## Lysophospholipids in Babesia divergens-infected versus uninfected human red blood cells

Human A+ erythrocytes were cultured with or without the apicomplexan parasite Babesia divergens, and infected cultures were sampled at about 40% parasitemia. Washed cell pellets from both were extracted with methanol and analysed by reversed-phase liquid chromatography mass spectrometry in negative ion mode. Lysophospholipids arise when phospholipases remove one fatty chain from membrane phospholipids.

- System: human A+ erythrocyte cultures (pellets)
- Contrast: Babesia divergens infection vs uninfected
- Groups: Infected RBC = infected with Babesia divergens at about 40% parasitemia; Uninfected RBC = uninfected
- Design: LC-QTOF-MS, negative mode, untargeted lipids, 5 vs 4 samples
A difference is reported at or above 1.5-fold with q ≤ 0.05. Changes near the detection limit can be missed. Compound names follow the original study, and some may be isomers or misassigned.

Of 11 compounds tested, 10 were higher and 1 lower in “Infected RBC” than in “Uninfected RBC”.

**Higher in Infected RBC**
{"Name": "LPE 22:5", "Fold change": "8.8×"}
{"Name": "LPC 19:0", "Fold change": "5×"}
{"Name": "LPC 18:1", "Fold change": "4.7×"}
{"Name": "LPC 14:0", "Fold change": "4.5×"}
{"Name": "LPE 22:4", "Fold change": "4.5×"}
{"Name": "LPC O-18:0", "Fold change": "4.1×"}
{"Name": "LPC 16:1", "Fold change": "3.4×"}
{"Name": "LPI 18:0", "Fold change": "2.7×"}
{"Name": "LPC 17:0", "Fold change": "2.5×"}
{"Name": "LPC 20:3", "Fold change": "2.4×"}

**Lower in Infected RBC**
{"Name": "LPC 20:0", "Fold change": "9.3×"}

Nearly all detected lysophosphatidylcholines, lysophosphatidylethanolamines and lysophosphatidylinositols are higher in infected pellets, consistent with active membrane phospholipid turnover during parasite growth. LPC 20:0 is the exception and drops sharply. Infected pellets also contain parasite membranes and unparasitized cells, so the changes reflect the whole culture.